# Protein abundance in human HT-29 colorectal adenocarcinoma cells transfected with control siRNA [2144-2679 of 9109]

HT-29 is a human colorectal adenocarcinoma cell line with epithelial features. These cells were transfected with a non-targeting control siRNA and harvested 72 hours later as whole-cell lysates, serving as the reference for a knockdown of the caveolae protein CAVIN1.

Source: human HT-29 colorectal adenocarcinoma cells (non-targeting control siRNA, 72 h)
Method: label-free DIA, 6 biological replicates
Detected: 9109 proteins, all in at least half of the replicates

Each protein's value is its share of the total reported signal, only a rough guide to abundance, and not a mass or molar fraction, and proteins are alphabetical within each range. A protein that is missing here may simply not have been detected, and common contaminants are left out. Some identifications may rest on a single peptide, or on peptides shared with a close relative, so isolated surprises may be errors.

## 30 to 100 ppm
AAR2
AARS2
ABCC3
ABCC4
ABCG2
ABHD10
ABHD11
ABI1
ABI2
ACACB
ACIN1
ACSF2
ACSM3
ACSS2
ADAM9
ADAP1
ADPGK
AGFG1
AKR1C2
AKT2
ALAD
ALG12
ALS2CL
AMPD2
ANK2
AP3M1
AP3S1
AQR
ARGLU1
ARHGEF7
ARL6IP4
ARL8A
ARMT1
ARPC1A
ARVCF
ASAH1
ASNS
ATAD1
ATAD2
ATOX1
ATP5IF1
ATP5MK
ATP6V0A1
ATP6V1C1
ATXN10
B3GAT3
B4GALT1
B4GALT5
BAIAP2L1
BCAS2
BCKDHB
BCL2L1
BLMH
BMS1
BRI3BP
BUD23
CA2
CAMK2G
CARM1
CARMIL1
CARS2
CASP8
CCDC124
CCDC47
CCNK
CCNYL1
CCP110
CCS
CD55
CDIPT
CDK13
CDK6
CELF1
CENPF
CGNL1
CHD3
CHERP
CHMP3
CHMP4A
CHMP5
CHP1
CHTOP
CLEC3A
CLN6
CLNS1A
CLP1
CLPB
CLPTM1L
CLTB
CMSS1
CNOT2
CNOT9
COA3
COG1
CPSF3
CPT1A
CRYBG1
CSMD1
CUL2
CUL5
CWC15
CWF19L1
CWF19L2
CYBA
CYP51A1
CYSTM1
DBN1
DBT
DCAF13
DCAF7
DCUN1D5
DDI2
DDX52
DDX56
DENR
DFFA
DHX8
DIDO1
DNM1
DNPH1
DPP9
DYNC1LI2
EDC3
EEF1A2
EFL1
EI24
EIF2B1
EIF2B4
EIF2B5
EIPR1
ELAC2
ELOVL1
EMC7
EML2
ENAH
ENDOD1
EPS15
EPS8L3
ERBIN
ERLIN1
ESRP2
EXOC3
EXOSC3
EXOSC4
EXOSC8
FAF1
FAHD1
FARP1
FBRSL1
FCGBP
FCGRT
FDXR
FERMT1
FNBP1L
FOXRED1
FRG1
FXR1
GALNT14
GALNT2
GATAD2B
GATD1
GCDH
GCNT3
GEMIN5
GIPC1
GLS
GLUL
GMPPB
GNA11
GOLPH3
GOSR1
GPAA1
GPALPP1
GPKOW
GPT2
GPX1
GRN
GTF2F1
GTF3C5
GUK1
GUSB
GYS1
HAUS5
HDDC2
HDHD3
HGH1
HMBS
HMGN1
HS2ST1
HSD17B2
HSPA14
HSPG2
IDH3B
IFIT1
ILKAP
INPP5F
INTS11
IRF2BP2
ISOC2
ITGAV
ITPR2
KDM1A
KDM1B
KDM2A
KDM3B
KIAA1217
KIF13B
KIF23
KIF4A
KIFBP
KIFC1
KLC2
KMT2B
KPNA1
KPNA5
KTN1
LAMTOR4
LAS1L
LCORL
LLGL2
LNPEP
LNPK
LRATD2
LRCH1
LRP1
LRWD1
LSG1
LSM8
LUC7L3
LXN
M6PR
MAGT1
MAN2A1
MAN2C1
MAP2K3
MAP3K20
MAPK15
MARK2
MCCC2
MCRIP1
ME2
MEPCE
METAP2
MGLL
MGST3
MIEF2
MMS19
MMUT
MOV10
MPG
MRPL16
MRPL2
MRPL20
MRPL21
MRPL33
MRPL39
MRPL4
MRPL47
MRPL48
MRPS15
MRPS26
MRPS35
MRRF
MSL3
MTCH1
MTCL2
MTHFS
MUC13
MVK
MX1
NAGK
NARS2
NBR1
NCAPH
NCLN
NDUFA12
NDUFS6
NECTIN2
NEDD4L
NELFB
NELFE
NEU1
NHLRC2
NHP2
NIFK
NIP7
NIPSNAP2
NKRF
NMD3
NME3
NMRAL1
NNT
NOL7
NOP14
NPC2
NPTN
NT5DC1
NUBP2
NUDCD2
NUDT4
NUP133
NUP160
NUP214
NUP35
NUP37
NUP43
NUP62
NUP85
OAS2
OGT
PACS1
PAF1
PAPSS1
PBXIP1
PCID2
PCLAF
PCYT2
PDCD11
PDCL3
PDRG1
PDXDC1
PDZD8
PEA15
PEF1
PEX14
PFAS
PHF14
PHLDB1
PHPT1
PIGS
PIP4K2B
PIR
PITHD1
PKN2
PLBD2
PLP2
PLPP2
PLRG1
PLXNB2
POFUT1
POLD3
POLDIP3
POLR1D
POLRMT
PPCS
PPIC
PPIE
PPIL1
PPL
PPP1R12A
PPP2R5E
PPP4R1
PPP6C
PPT1
PRC1
PRKAA1
PRKAG1
PRKCI
PRKD2
PRKRA
PRPF3
PRPF38A
PRPF38B
PRPF4
PRPSAP1
PRRC2A
PSMD10
PTCD3
PTDSS1
PTK7
PTPN11
PTPRF
PTPRK
PTRH2
PVR
PYCR2
PYCR3
QDPR
QSER1
QSOX1
QSOX2
RAB13
RAB20
RAB40C
RAB4A
RAB4B
RABAC1
RACGAP1
RAP1GDS1
RASA1
RAVER1
RBBP9
RBM28
RBM33
RDH13
RDH14
RELA
RFC3
RGPD4
RHOT1
RIC8A
RIDA
RO60
RP2
RPA2
RPIA
RPL7L1
RPP30
RPRD1A
RPRD2
RPS6KA1
RPS6KA3
RRAGB
RRAS2
RRP1
RRP15
SAAL1
SAMD9
SARG
SARS2
SCAMP1
SCRN1
SCYL1
SDF4
SDHC
SEC24B
SEC63
SERPINB8
SERPINB9
SF3B4
SH3GL1
SH3GLB1
SH3GLB2
SIGMAR1
SKIC8
SLC25A20
SLC25A22
SLC35A2
SLC44A2
SLC4A2
SLC9A1
SLK
SMARCB1
SMCHD1
SMNDC1
SNAP29
SNX12
SNX27
SOD2
SPOUT1
STAG2
STAMBP
STAT6
STIM1
STK3
STRBP
STX12
SUMF2
SUPT4H1
SUPT6H
SYMPK
TAPBP
TBC1D4
TBCD
TBL3
TESC
TFF3
THOC6
THOP1
THRA
THYN1
TIGAR
TIMM10B
TIMP1
TJP1
TMEM245
TMLHE
TMX3
TOLLIP
TOM1L1
TOMM6
TOR1AIP2
TOR4A
TPD52L1
TPM1
TPMT
TRAF2
TRIM26
TRIQK
TRMT2A
TRRAP
TSC22D1
TSNAX
TSTD1
TUBGCP3
TXLNA
UBA3
UBA5
UBAC2
UBFD1
UBL4A
UBR1
UCK2
UGT1A6
UPF2
UQCC1
UQCRFS1
USP24
UTP14A
UTP15
UTP18
UTP20
UTP4
VMA21
VPS18
VPS28
VSIG2
VWA8
WASH3P/WASH2P
WASHC5
WDR11
WDR12
WDR3
WDR43
WDR5
WIPF2
XPO5
XPOT
YAP1
YARS2
YIPF3
YTHDF2
ZC3H11A
ZC3H15
ZPR1
ZW10